== Beta-1 metal-binding globulin (HEL-S-71p), Homo sapiens ==

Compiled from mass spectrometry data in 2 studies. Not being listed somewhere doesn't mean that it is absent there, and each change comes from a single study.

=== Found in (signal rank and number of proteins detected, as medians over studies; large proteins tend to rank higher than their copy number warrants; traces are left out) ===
liver perfusate [#1 of 170 (1 study)]
gingival fibroblasts (Homo sapiens with Human alphaherpesvirus 1) [#100 of 5200 (1 study)]

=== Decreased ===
human gingival fibroblasts cultured in vitro | HSV-1 infection 36 h vs 0 h | 1.5× (n=3)